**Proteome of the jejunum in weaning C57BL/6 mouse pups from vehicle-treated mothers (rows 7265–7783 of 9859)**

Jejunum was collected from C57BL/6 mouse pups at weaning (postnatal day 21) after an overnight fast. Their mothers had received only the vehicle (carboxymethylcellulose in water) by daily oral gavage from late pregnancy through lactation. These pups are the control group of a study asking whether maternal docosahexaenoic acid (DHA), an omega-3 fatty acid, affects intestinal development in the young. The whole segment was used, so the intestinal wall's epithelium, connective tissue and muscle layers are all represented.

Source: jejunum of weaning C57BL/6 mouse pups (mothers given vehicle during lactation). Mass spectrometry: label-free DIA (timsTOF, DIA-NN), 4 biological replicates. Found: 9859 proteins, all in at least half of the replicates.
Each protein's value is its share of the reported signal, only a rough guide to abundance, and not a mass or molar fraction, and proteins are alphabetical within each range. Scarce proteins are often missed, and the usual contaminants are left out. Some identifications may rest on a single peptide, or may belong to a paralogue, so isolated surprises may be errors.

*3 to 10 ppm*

| gene name | description |
| --- | --- |
| 2310061I04Rik | RIKEN cDNA 2310061I04 gene |
| Abcb9 | ABC-type oligopeptide transporter ABCB9 |
| Abcg3 | ATP-binding cassette sub-family G member 3 |
| Abhd17c | Alpha/beta hydrolase domain-containing protein 17C |
| Abhd2 | Monoacylglycerol lipase ABHD2 |
| Abi2 | Abl interactor 2 |
| Abl1 | Tyrosine-protein kinase ABL1 |
| Acsl6 | Long-chain-fatty-acid--CoA ligase 6 |
| Acvrl1 | Activin receptor type-1-like |
| Adam15 | Disintegrin and metalloproteinase domain-containing protein 15 |
| Adh4 | All-trans-retinol dehydrogenase [NAD(+)] ADH4 |
| Adnp2 | Activity-dependent neuroprotector homeobox protein 2 |
| Aebp2 | Zinc finger protein AEBP2 |
| Afg2b | ATPase family gene 2 protein homolog B |
| Agfg2 | Arf-GAP domain and FG repeat-containing protein 2 |
| Aggf1 | Angiogenic factor with G patch and FHA domains 1 |
| Alg13 | UDP-N-acetylglucosamine transferase subunit ALG13 |
| Alkbh1 | Nucleic acid dioxygenase ALKBH1 |
| Als2 | Alsin |
| Anapc16 | Anaphase-promoting complex subunit 16 |
| Angptl4 | Angiopoietin-related protein 4 |
| Ankrd52 | Serine/threonine-protein phosphatase 6 regulatory ankyrin repeat subunit C |
| Anln | Anillin |
| Antxr1 | Anthrax toxin receptor 1 |
| Ap1ar | AP1AR |
| Ap1s2 | AP-1 complex subunit sigma-2 |
| Ap5s1 | AP-5 complex subunit sigma-1 |
| Apbb1ip | Amyloid beta A4 precursor protein-binding family B member 1-interacting protein |
| Aplf | Aprataxin and PNK-like factor |
| Apol7c | Apolipoprotein L 7c |
| Apom | Apolipoprotein M |
| Appbp2 | Amyloid protein-binding protein 2 |
| Arap3 | Arf-GAP with Rho-GAP domain, ANK repeat and PH domain-containing protein 3 |
| Arhgap4 | Rho GTPase activating protein 4 |
| Arhgap8 | Rho GTPase-activating protein 8 |
| Arhgef40 | Rho guanine nucleotide exchange factor 40 |
| Arid4b | AT-rich interactive domain-containing protein 4B |
| Arl8a | ADP-ribosylation factor-like protein 8A |
| Arnt | Aryl hydrocarbon receptor nuclear translocator |
| Asb13 | Ankyrin repeat and SOCS box protein 13 |
| Asf1b | Histone chaperone ASF1B |
| Atl1 | Atlastin-1 |
| Atn1 | Atrophin-1 |
| Atp13a3 | Polyamine-transporting ATPase 13A3 |
| Atp2b2 | Plasma membrane calcium-transporting ATPase 2 |
| Atp7b | Copper-transporting ATPase 2 |
| Atxn1 | Ataxin-1 |
| B4galt3 | Beta-1,4-galactosyltransferase 3 |
| B4galt6 | Beta-1,4-galactosyltransferase 6 |
| Bckdhb | 2-oxoisovalerate dehydrogenase subunit beta, mitochondrial |
| Bend7 | BEN domain-containing protein 7 |
| Bfar | Bifunctional apoptosis regulator |
| Bhmt | Betaine--homocysteine S-methyltransferase 1 |
| Bicral | BRD4-interacting chromatin-remodeling complex-associated protein-like |
| Birc2 | Baculoviral IAP repeat-containing protein 2 |
| Blnk | B-cell linker protein |
| Blzf1 | Golgin-45 |
| Bmal1 | Basic helix-loop-helix ARNT-like protein 1 |
| Bnip2 | BCL2/adenovirus E1B 19 kDa protein-interacting protein 2 |
| Bola3 | BolA-like protein 3 |
| Borcs7 | BLOC-1-related complex subunit 7 |
| Bri3 | Membrane protein BRI3 |
| Brms1 | Breast cancer metastasis-suppressor 1 homolog |
| Brwd3 | Bromodomain and WD repeat-containing protein 3 |
| C1s1 | Complement C1s-1 subcomponent |
| C2 | Complement C2 |
| C5 | Complement C5 |
| Ca14 | Carbonic anhydrase 14 |
| Cacfd1 | Calcium channel flower homolog |
| Cacnb2 | Voltage-dependent L-type calcium channel subunit beta-2 |
| Cacul1 | CDK2-associated and cullin domain-containing protein 1 |
| Calcoco1 | Calcium-binding and coiled-coil domain-containing protein 1 |
| Calhm6 | Calcium homeostasis modulator protein 6 |
| Camk2a | Calcium/calmodulin-dependent protein kinase type II subunit alpha |
| Cand2 | Cullin-associated NEDD8-dissociated protein 2 |
| Casc3 | Protein CASC3 |
| Casd1 | N-acetylneuraminate (7)9-O-acetyltransferase |
| Cblc | E3 ubiquitin-protein ligase CBL-C |
| Cblif | Cobalamin binding intrinsic factor |
| Ccdc57 | Coiled-coil domain-containing protein 57 |
| Ccdc59 | Thyroid transcription factor 1-associated protein 26 |
| Ccdc71l | Coiled-coil domain containing 71 like |
| Ccn2 | CCN family member 2 |
| Ccnyl1 | Cyclin-Y-like protein 1 |
| Ccser2 | Serine-rich coiled-coil domain-containing protein 2 |
| Cd109 | CD109 antigen |
| Cd14 | Monocyte differentiation antigen CD14 |
| Cd180 | CD180 antigen |
| Cdc45 | Cell division control protein 45 homolog |
| Cdk10 | Cyclin-dependent kinase 10 |
| Cdk16 | Cyclin-dependent kinase 16 |
| Cdpf1 | Cysteine-rich DPF motif domain-containing protein 1 |
| Cfap418 | Cilia- and flagella-associated protein 418 |
| Chd3 | Chromodomain helicase DNA binding protein 3 |
| Chil3 | Chitinase-like protein 3 |
| Chrna4 | Neuronal acetylcholine receptor subunit alpha-4 |
| Churc1 | Protein Churchill |
| Cip2a | Protein CIP2A |
| Ciz1 | CDKN1A interacting zinc finger protein 1 |
| Cldnd1 | Claudin domain-containing protein 1 |
| Clec14a | C-type lectin domain family 14 member A |
| Clec16a | Protein CLEC16A |
| Cln6 | Ceroid-lipofuscinosis, neuronal 6 |
| Cmtm6 | CKLF-like MARVEL transmembrane domain-containing protein 6 |
| Cnksr1 | Connector enhancer of kinase suppressor of Ras 1 |
| Cnksr3 | Connector enhancer of kinase suppressor of ras 3 |
| Cnot6 | CCR4-NOT transcription complex subunit 6 |
| Cntrob | Centrobin |
| Coil | Coilin |
| Col4a6 | Collagen, type IV, alpha 6 |
| Cox10 | Protoheme IX farnesyltransferase, mitochondrial |
| Cpeb2 | Cytoplasmic polyadenylation element-binding protein 2 |
| Cry1 | Cryptochrome-1 |
| Crybg3 | Beta/gamma crystallin domain-containing protein 3 |
| Cryga | Gamma-crystallin A |
| Crym | Ketimine reductase mu-crystallin |
| Ctso | Cathepsin O |
| Cym | Chymosin |
| Cyp2a4 | Cytochrome P450 2A4 |
| Dapk2 | Death-associated protein kinase 2 |
| Dcp2 | m7GpppN-mRNA hydrolase |
| Dcun1d2 | DCN1-like protein 2 |
| Defa42 | Defensin, alpha, 42 |
| Dennd1a | DENN domain-containing protein 1A |
| Depdc7 | DEP domain-containing protein 7 |
| Dgke | Diacylglycerol kinase epsilon |
| Dhx40 | Probable ATP-dependent RNA helicase DHX40 |
| Dip2c | Disco interacting protein 2 homolog C |
| Dkk3 | Dickkopf-related protein 3 |
| Dmac2 | Distal membrane-arm assembly complex protein 2 |
| Dok4 | Docking protein 4 |
| Dpcd | Protein DPCD |
| Dpysl4 | Dihydropyrimidinase-related protein 4 |
| DSCC1 | Sister chromatid cohesion protein DCC1 |
| Dus2 | tRNA-dihydrouridine(20) synthase [NAD(P)+]-like |
| Dync2h1 | Cytoplasmic dynein 2 heavy chain 1 |
| Eapp | E2F-associated phosphoprotein |
| Ecd | Protein ecdysoneless homolog |
| Ednrb | Endothelin receptor type B |
| Eif2ak3 | Eukaryotic translation initiation factor 2-alpha kinase 3 |
| Eif4ebp1 | Eukaryotic translation initiation factor 4E-binding protein 1 |
| Eif4enif1 | Eukaryotic translation initiation factor 4E transporter |
| Elf1 | ETS-related transcription factor Elf-1 |
| Endov | Endonuclease V |
| Entpd4 | Ectonucleoside triphosphate diphosphohydrolase 4 |
| Entpd8 | Ectonucleoside triphosphate diphosphohydrolase 8 |
| Ephb3 | Ephrin type-B receptor 3 |
| Espl1 | Separin |
| Ext1 | Exostosin-1 |
| Ext2 | Exostosin-2 |
| Fabp3 | Fatty acid-binding protein, heart |
| Fabp6 | Gastrotropin |
| Fads3 | Fatty acid desaturase 3 |
| Faim | Fas apoptotic inhibitory molecule 1 |
| Fam120c | Constitutive coactivator of PPAR-gamma-like protein 2 |
| Fam135a | Protein FAM135A |
| Fam32a | Protein FAM32A |
| Fam83g | Protein FAM83G |
| Fam8a1 | Family with sequence similarity 8, member A1 |
| Fastkd5 | FAST kinase domain-containing protein 5, mitochondrial |
| Fbxl19 | F-box/LRR-repeat protein 19 |
| Fbxw11 | F-box/WD repeat-containing protein 11 |
| Fem1b | Protein fem-1 homolog B |
| Fgf1 | Fibroblast growth factor 1 |
| Fhl5 | Four and a half LIM domains protein 5 |
| Filip1 | Filamin-A-interacting protein 1 |
| Fmn1 | Formin-1 |
| Fnip1 | Folliculin-interacting protein 1 |
| Fsd1l | FSD1-like protein |
| Furin | Furin |
| Fzd1 | Frizzled-1 |
| Fzd5 | Frizzled-5 |
| Ganc | Neutral alpha-glucosidase C |
| Gga2 | ADP-ribosylation factor-binding protein GGA2 |
| Gimap5 | GTPase IMAP family member 5 |
| Gimap9 | GTPase IMAP family member 9 |
| Gm4567 | non-specific serine/threonine protein kinase |
| Gm6525 | Predicted pseudogene 6525 |
| Gmeb1 | Glucocorticoid modulatory element-binding protein 1 |
| Gmip | GEM-interacting protein |
| Gmpr | GMP reductase 1 |
| Gnaz | Guanine nucleotide-binding protein G(z) subunit alpha |
| Gnptab | N-acetylglucosamine-1-phosphotransferase subunits alpha/beta |
| Gon7 | EKC/KEOPS complex subunit GON7 |
| Gorab | RAB6-interacting golgin |
| Gpat4 | Glycerol-3-phosphate acyltransferase 4 |
| Gpatch1 | G patch domain-containing protein 1 |
| Gpatch4 | G patch domain-containing protein 4 |
| Gpt2 | Alanine aminotransferase 2 |
| Gtf2h1 | General transcription factor IIH subunit 1 |
| Gtf2h3 | General transcription factor IIH subunit 3 |
| Gtpbp2 | GTP-binding protein 2 |
| Gxylt1 | Glucoside xylosyltransferase 1 |
| H2-DMb2 | H2-M beta 2 |
| Haus2 | HAUS augmin-like complex subunit 2 |
| Haus6 | HAUS augmin-like complex, subunit 6 |
| Haus8 | HAUS augmin-like complex subunit 8 |
| Hhip | Hedgehog-interacting protein |
| Hic1 | Hypermethylated in cancer 1 protein |
| Higd1a | HIG1 domain family member 1A, mitochondrial |
| Hmg20b | SWI/SNF-related matrix-associated actin-dependent regulator of chromatin subfamily E member 1-related |
| Hoga1 | 4-hydroxy-2-oxoglutarate aldolase, mitochondrial |
| Hpgds | Hematopoietic prostaglandin D synthase |
| Hs6st1 | Heparan-sulfate 6-O-sulfotransferase 1 |
| Hsd3b3 | 3 beta-hydroxysteroid dehydrogenase/Delta 5-->4-isomerase type 3 |
| Ibtk | Inhibitor of Bruton tyrosine kinase |
| Id1 | DNA-binding protein inhibitor ID-1 |
| Idnk | Probable gluconokinase |
| Ift20 | Intraflagellar transport protein 20 homolog |
| Igfbp4 | Insulin-like growth factor-binding protein 4 |
| Ighv1-76 | Immunoglobulin heavy variable 1-76 |
| Ighv4-1 | Immunoglobulin heavy variable 4-1 |
| Igkv10-95 | Immunoglobulin kappa variable 10-95 |
| Igkv14-111 | Immunoglobulin kappa variable 14-111 |
| Igkv8-28 | Immunoglobulin kappa variable 8-28 |
| Igsf10 | Immunoglobulin superfamily member 10 |
| Igsf5 | Immunoglobulin superfamily member 5 |
| Il1rn | Interleukin-1 receptor antagonist protein |
| Il3ra | Interleukin-3 receptor subunit alpha |
| Immp2l | Mitochondrial inner membrane protease subunit 2 |
| Inava | Innate immunity activator protein |
| Incenp | Inner centromere protein |
| Inip | SOSS complex subunit C |
| Inpp4b | Type II inositol 3,4-bisphosphate 4-phosphatase |
| Ipo13 | Importin-13 |
| Irs2 | Insulin receptor substrate 2 |
| Isg20 | Interferon-stimulated gene 20 kDa protein |
| Itfg1 | T-cell immunomodulatory protein |
| Itgb7 | Integrin beta-7 |
| Jade2 | E3 ubiquitin-protein ligase Jade-2 |
| Jak2 | Tyrosine-protein kinase JAK2 |
| Jmjd1c | Probable JmjC domain-containing histone demethylation protein 2C |
| Jmjd8 | JmjC domain-containing protein 8 |
| Kcnq1 | Potassium voltage-gated channel subfamily KQT member 1 |
| Kctd3 | BTB/POZ domain-containing protein KCTD3 |
| Kdm5b | Lysine-specific demethylase 5B |
| Kif20a | Kinesin-like protein KIF20A |
| Kif23 | Kinesin-like protein KIF23 |
| Klhl25 | Kelch-like protein 25 |
| Kmo | Kynurenine 3-monooxygenase |
| Kmt2b | Histone-lysine N-methyltransferase 2B |
| Knop1 | Lysine-rich nucleolar protein 1 |
| Lamb3 | Laminin subunit beta-3 |
| Lamc2 | Laminin subunit gamma-2 |
| Lcn2 | Neutrophil gelatinase-associated lipocalin |
| Lhfpl2 | LHFPL tetraspan subfamily member 2 protein |
| Lin9 | Protein lin-9 homolog |
| Lmbrd2 | G-protein coupled receptor-associated protein LMBRD2 |
| Lnx1 | E3 ubiquitin-protein ligase LNX |
| Lpin2 | Phosphatidate phosphatase LPIN2 |
| Lratd1 | Protein LRATD1 |
| Lrp6 | Low-density lipoprotein receptor-related protein 6 |
| Lrrc32 | Transforming growth factor beta activator LRRC32 |
| Lrrk1 | Leucine-rich repeat serine/threonine-protein kinase 1 |
| Lsm11 | U7 snRNA-associated Sm-like protein LSm11 |
| Lsm14b | Protein LSM14 homolog B |
| Ltbp1 | Latent-transforming growth factor beta-binding protein 1 |
| Lyst | Lysosomal-trafficking regulator |
| Lzts3 | Leucine zipper putative tumor suppressor 3 |
| Mafb | Transcription factor MafB |
| Malt1 | Mucosa-associated lymphoid tissue lymphoma translocation protein 1 homolog |
| Map1lc3a | Microtubule-associated protein 1 light chain 3 alpha |
| Map2k7 | Dual specificity mitogen-activated protein kinase kinase 7 |
| Map3k5 | Mitogen-activated protein kinase kinase kinase 5 |
| Mapkap1 | Target of rapamycin complex 2 subunit MAPKAP1 |
| Mapkapk5 | MAP kinase-activated protein kinase 5 |
| Mbl1 | Mannose-binding protein A |
| Mblac1 | Metallo-beta-lactamase domain-containing protein 1 |
| Mea1 | Male-enhanced antigen 1 |
| Med11 | Mediator of RNA polymerase II transcription subunit 11 |
| Med19 | Mediator of RNA polymerase II transcription subunit 19 |
| Med21 | Mediator of RNA polymerase II transcription subunit 21 |
| Med6 | Mediator of RNA polymerase II transcription subunit 6 |
| Mep1a | Meprin A subunit alpha |
| Mettl15 | 12S rRNA N(4)-cytidine methyltransferase METTL15 |
| Mettl5 | rRNA N(6)-adenosine-methyltransferase METTL5 |
| Mgme1 | Mitochondrial genome maintenance exonuclease 1 |
| Micall1 | MICAL-like protein 1 |
| Mill2 | MHC class I-like protein MILL2 |
| Mis12 | Protein MIS12 homolog |
| Mis18a | Protein Mis18-alpha |
| Mis18bp1 | Mis18-binding protein 1 |
| Mmrn1 | Multimerin-1 |
| Morc2a | ATPase MORC2A |
| Mpzl2 | Myelin protein zero-like protein 2 |
| Mrm1 | rRNA methyltransferase 1, mitochondrial |
| Mrtfa | Myocardin-related transcription factor A |
| Mterf4 | Transcription termination factor 4, mitochondrial |
| Mtmr14 | Phosphatidylinositol-3,5-bisphosphate 3-phosphatase MTMR14 |
| Mtnd5 | NADH-ubiquinone oxidoreductase chain 5 |
| Muc4 | Mucin-4 |
| Mul1 | Mitochondrial ubiquitin ligase activator of NFKB 1 |
| Mxi1 | Max-interacting protein 1 |
| Mycbp2 | E3 ubiquitin-protein ligase MYCBP2 |
| Myo19 | Unconventional myosin-XIX |
| N4bp2l2 | NEDD4-binding protein 2-like 2 |
| Naa80 | N-alpha-acetyltransferase 80 |
| Nat9 | Alpha/beta-tubulin-N-acetyltransferase 9 |
| Ncoa3 | Nuclear receptor coactivator 3 |
| Ncor2 | Nuclear receptor corepressor 2 |
| Ndfip2 | NEDD4 family-interacting protein 2 |
| Nectin3 | Nectin-3 |
| Nek3 | Serine/threonine-protein kinase Nek3 |
| Ngp | Neutrophilic granule protein |
| Nme6 | Nucleoside diphosphate kinase 6 |
| Nod1 | Nucleotide-binding oligomerization domain-containing protein 1 |
| Nos1 | Nitric oxide synthase 1 |
| Nox3 | NADPH oxidase 3 |
| Npr1 | Atrial natriuretic peptide receptor 1 |
| Nsd3 | Histone-lysine N-methyltransferase NSD3 |
| Nsl1 | Kinetochore-associated protein NSL1 homolog |
| Nudt1 | Oxidized purine nucleoside triphosphate hydrolase |
| Nufip1 | FMR1-interacting protein NUFIP1 |
| Ocrl | Inositol polyphosphate 5-phosphatase OCRL |
| Ogg1 | N-glycosylase/DNA lyase |
| Oma1 | Metalloendopeptidase OMA1, mitochondrial |
| Orai1 | Calcium release-activated calcium channel protein 1 |
| Orc2 | Origin recognition complex subunit 2 |
| Orc5 | Origin recognition complex subunit 5 |
| Osgepl1 | tRNA N6-adenosine threonylcarbamoyltransferase, mitochondrial |
| P2ry14 | P2Y purinoceptor 14 |
| Pacsin3 | Protein kinase C and casein kinase II substrate protein 3 |
| Panx1 | Pannexin-1 |
| Paxip1 | PAX-interacting protein 1 |
| Paxx | Protein PAXX |
| Pcyt1b | Choline-phosphate cytidylyltransferase B |
| Pde1b | Dual specificity calcium/calmodulin-dependent 3',5'-cyclic nucleotide phosphodiesterase 1B |
| Pdxp | Chronophin |
| Per1 | Period circadian protein homolog 1 |
| Pex11a | Peroxisomal membrane protein 11A |
| Pex7 | Peroxisomal targeting signal 2 receptor |
| Pf4 | Platelet factor 4 |
| Pgam2 | Phosphoglycerate mutase 2 |
| Pglyrp2 | N-acetylmuramoyl-L-alanine amidase |
| Phaf1 | Phagosome assembly factor 1 |
| Phkg2 | Phosphorylase b kinase gamma catalytic chain, liver/testis isoform |
| Phldb3 | Pleckstrin homology like domain, family B, member 3 |
| Pigl | N-acetylglucosaminyl-phosphatidylinositol de-N-acetylase |
| Pign | GPI ethanolamine phosphate transferase 1 |
| Pik3cb | Phosphatidylinositol 4,5-bisphosphate 3-kinase catalytic subunit beta isoform |
| Pinx1 | PIN2/TERF1-interacting telomerase inhibitor 1 |
| Pip4k2b | Phosphatidylinositol 5-phosphate 4-kinase type-2 beta |
| Pitpnm1 | Membrane-associated phosphatidylinositol transfer protein 1 |
| Pkd2 | Polycystin-2 |
| Pknox1 | Homeobox protein PKNOX1 |
| Plaur | Urokinase plasminogen activator surface receptor |
| Plch2 | 1-phosphatidylinositol 4,5-bisphosphate phosphodiesterase eta-2 |
| Pld2 | Phospholipase D2 |
| Plod2 | Procollagen-lysine,2-oxoglutarate 5-dioxygenase 2 |
| Pltp | Phospholipid transfer protein |
| Polm | DNA-directed DNA/RNA polymerase mu |
| Ppm1e | Protein phosphatase 1E |
| Ppp1r16a | Protein phosphatase 1 regulatory subunit 16A |
| Ppp1r37 | Protein phosphatase 1 regulatory subunit 37 |
| Prag1 | Inactive tyrosine-protein kinase PRAG1 |
| Prdm10 | PR domain zinc finger protein 10 |
| Prex1 | Phosphatidylinositol 3,4,5-trisphosphate-dependent Rac exchanger 1 protein |
| Prkrip1 | PRKR-interacting protein 1 |
| Prr14 | Proline-rich protein 14 |
| Prr15 | Proline-rich protein 15 |
| Prrc2b | Protein PRRC2B |
| Psd4 | PH and SEC7 domain-containing protein 4 |
| Ptar1 | Protein prenyltransferase alpha subunit repeat containing 1 |
| Ptdss1 | Phosphatidylserine synthase 1 |
| Ptprb | Receptor-type tyrosine-protein phosphatase beta |
| Ptprn2 | Receptor-type tyrosine-protein phosphatase N2 |
| Ptprs | Receptor-type tyrosine-protein phosphatase S |
| Ptrh1 | Probable peptidyl-tRNA hydrolase |
| Pus3 | tRNA pseudouridine(38/39) synthase |
| Pxdc1 | PX domain-containing protein 1 |
| Q3U6N9 | UPF0488 protein C8orf33 homolog |
| Q3UE31 | Uncharacterized protein KIAA0930 homolog |
| Q8C3W1 | Uncharacterized protein C1orf198 homolog |
| Q91WD4 | UPF0415 protein C7orf25 homolog |
| Rab22a | Ras-related protein Rab-22A |
| Rab3b | Ras-related protein Rab-3B |
| Rai1 | Retinoic acid-induced protein 1 |
| Rap1gap | Rap1 GTPase-activating protein 1 |
| Rapgef1 | CRK SH3-binding GNRP |
| Rapgef2 | Rap guanine nucleotide exchange factor 2 |
| Rasa2 | Ras GTPase-activating protein 2 |
| Rassf5 | Ras association domain-containing protein 5 |
| Rbl2 | Retinoblastoma-like protein 2 |
| Rbm45 | RNA-binding protein 45 |
| Rbp7 | Retinoid-binding protein 7 |
| Rcbtb2 | RCC1 and BTB domain-containing protein 2 |
| Recql | ATP-dependent DNA helicase Q1 |
| Rel | Proto-oncogene c-Rel |
| Reps2 | RalBP1-associated Eps domain-containing protein 2 |
| Retreg2 | Reticulophagy regulator 2 |
| Rhbdd2 | Rhomboid domain-containing protein 2 |
| Rilpl1 | RILP-like protein 1 |
| Rin3 | Ras and Rab interactor 3 |
| Rnaseh1 | Ribonuclease H1 |
| Rnf141 | RING finger protein 141 |
| Rnf170 | E3 ubiquitin-protein ligase RNF170 |
| Robo4 | Roundabout homolog 4 |
| Rpap2 | Putative RNA polymerase II subunit B1 CTD phosphatase Rpap2 |
| Rpusd3 | Mitochondrial mRNA pseudouridine synthase Rpusd3 |
| Rragd | Ras-related GTP-binding protein D |
| Rsad2 | S-adenosylmethionine-dependent nucleotide dehydratase RSAD2 |
| Rsbn1 | Lysine-specific demethylase 9 |
| S100a1 | Protein S100-A1 |
| Samd4b | Protein Smaug homolog 2 |
| Sbf2 | Myotubularin-related protein 13 |
| Scg5 | Neuroendocrine protein 7B2 |
| Sdk2 | Protein sidekick-2 |
| Secisbp2 | Selenocysteine insertion sequence-binding protein 2 |
| Sel1l3 | Protein sel-1 homolog 3 |
| Selenow | Selenoprotein W |
| Sema6d | Semaphorin-6D |
| Senp6 | Sentrin-specific protease 6 |
| Senp7 | Sentrin-specific protease 7 |
| Serf2 | Small EDRK-rich factor 2 |
| Serinc1 | Serine incorporator 1 |
| Sfxn5 | Sideroflexin-5 |
| Sgip1 | SH3-containing GRB2-like protein 3-interacting protein 1 |
| Sh3bp2 | SH3 domain-binding protein 2 |
| Sharpin | Sharpin |
| Sigmar1 | Sigma non-opioid intracellular receptor 1 |
| Slc18a3 | Vesicular acetylcholine transporter |
| Slc43a3 | Equilibrative nucleobase transporter 1 |
| Slc6a20a | Sodium- and chloride-dependent transporter XTRP3A |
| Slc7a7 | Y+L amino acid transporter 1 |
| Smarcal1 | SWI/SNF-related matrix-associated actin-dependent regulator of chromatin subfamily A-like protein 1 |
| Smg7 | Nonsense-mediated mRNA decay factor SMG7 |
| Smim22 | Small integral membrane protein 22 |
| Smurf2 | E3 ubiquitin-protein ligase SMURF2 |
| Snap91 | Clathrin coat assembly protein AP180 |
| Sntb1 | Beta-1-syntrophin |
| Sowahc | Ankyrin repeat domain-containing protein SOWAHC |
| Sp110 | Sp110 nuclear body protein |
| Speg | Striated muscle-specific serine/threonine-protein kinase |
| Spire1 | Protein spire homolog 1 |
| Spryd3 | SPRY domain containing 3 |
| St3gal1 | CMP-N-acetylneuraminate-beta-galactosamide-alpha-2,3-sialyltransferase 1 |
| Stard13 | StAR-related lipid transfer protein 13 |
| Stk26 | Serine/threonine-protein kinase 26 |
| Ston2 | Stonin-2 |
| Stx1a | Syntaxin-1A |
| Stx1b | Syntaxin-1B |
| Sv2a | Synaptic vesicle glycoprotein 2A |
| Syn1 | Synapsin-1 |
| Tada3 | Transcriptional adapter 3 |
| Taf1 | Transcription initiation factor TFIID subunit 1 |
| Taf5l | TAF5-like RNA polymerase II p300/CBP-associated factor-associated factor 65 kDa subunit 5L |
| Tamalin | General receptor for phosphoinositides 1-associated scaffold protein |
| Tango6 | Transport and Golgi organization protein 6 homolog |
| Tank | TRAF family member-associated NF-kappa-B activator |
| Tatdn2 | TatD DNase domain containing 2 |
| Tbc1d22b | TBC1 domain family, member 22B |
| Tead3 | Transcriptional enhancer factor TEF-5 |
| Tek | Angiopoietin-1 receptor |
| Ten1 | CST complex subunit TEN1 |
| Tent4b | Terminal nucleotidyltransferase 4B |
| Tfb2m | Dimethyladenosine transferase 2, mitochondrial |
| Tfe3 | Transcription factor E3 |
| Tgfb1 | Transforming growth factor beta-1 proprotein |
| Themis3 | Protein THEMIS3 |
| Thsd4 | Thrombospondin type-1 domain-containing protein 4 |
| Timp3 | Metalloproteinase inhibitor 3 |
| Tlr13 | Toll-like receptor 13 |
| Tmc4 | Voltage-gated chloride channel TMC4 |
| Tmco6 | Transmembrane and coiled-coil domain-containing protein 6 |
| Tmem161a | Transmembrane protein 161A |
| Tmem186 | Transmembrane protein 186 |
| Tmem259 | Membralin |
| Tmem260 | Protein O-mannosyl-transferase TMEM260 |
| Tmem35a | Novel acetylcholine receptor chaperone |
| Tnfaip8l2 | Tumor necrosis factor alpha-induced protein 8-like protein 2 |
| Tnfrsf1a | Tumor necrosis factor receptor superfamily member 1A |
| Tor4a | Torsin-4A |
| Tpgs1 | Tubulin polyglutamylase complex subunit 1 |
| Tprg1l | Tumor protein p63-regulated gene 1-like protein |
| Tpst1 | Protein-tyrosine sulfotransferase 1 |
| Trim16 | Tripartite motif-containing protein 16 |
| Trim41 | E3 ubiquitin-protein ligase TRIM41 |
| Trip6 | Thyroid receptor-interacting protein 6 |
| Trit1 | tRNA dimethylallyltransferase |
| Trub2 | Pseudouridylate synthase TRUB2, mitochondrial |
| Tsc1 | Hamartin |
| Tti1 | TELO2-interacting protein 1 homolog |
| Tti2 | TELO2-interacting protein 2 |
| Ttyh2 | Protein tweety homolog 2 |
| Tusc1 | Tumor suppressor candidate gene 1 protein homolog |
| Ubn2 | Ubinuclein-2 |
| Ubxn6 | UBX domain-containing protein 6 |
| Usp1 | Ubiquitin carboxyl-terminal hydrolase 1 |
| Usp12 | Ubiquitin carboxyl-terminal hydrolase 12 |
| Usp22 | Ubiquitin carboxyl-terminal hydrolase 22 |
| Usp38 | Ubiquitin carboxyl-terminal hydrolase 38 |
| Uvrag | UV radiation resistance-associated protein |
| Vamp2 | Vesicle-associated membrane protein 2 |
| Vegfa | Vascular endothelial growth factor A, long form |
| Vps54 | Vacuolar protein sorting-associated protein 54 |
| Vps8 | Vacuolar protein sorting-associated protein 8 homolog |
| Was | Actin nucleation-promoting factor WAS |
| Wdfy4 | WD repeat- and FYVE domain-containing protein 4 |
| Wdr24 | GATOR2 complex protein WDR24 |
| Wnk2 | Serine/threonine-protein kinase WNK2 |
| Yif1b | Protein YIF1B |
| Zbtb47 | Zinc finger and BTB domain containing 47 |
| Zc2hc1a | Zinc finger C2HC domain-containing protein 1A |
| Zc3h12d | Probable ribonuclease ZC3H12D |
| Zcchc10 | Zinc finger CCHC domain-containing protein 10 |
| Zcchc4 | rRNA N(6)-adenosine-methyltransferase ZCCHC4 |
| Zdhhc17 | Palmitoyltransferase ZDHHC17 |
| Zdhhc7 | Palmitoyltransferase ZDHHC7 |
| Zfp120 | Zinc finger protein 120 |
| Zfp280b | Zinc finger protein 280B |
| Zfp809 | Zinc finger protein 809 |
| Zftraf1 | Zinc finger TRAF-type-containing protein 1 |
| Zfyve9 | Zinc finger FYVE domain-containing protein |
| Zgpat | Zinc finger CCCH-type with G patch domain-containing protein |
| Zhx1 | Zinc fingers and homeoboxes protein 1 |
| Zhx3 | Zinc fingers and homeoboxes protein 3 |
| Zkscan3 | Zinc finger protein with KRAB and SCAN domains 3 |
| Znf668 | Zinc finger protein 668 |
| Zrsr2 | U2 small nuclear ribonucleoprotein auxiliary factor 35 kDa subunit-related protein 2 |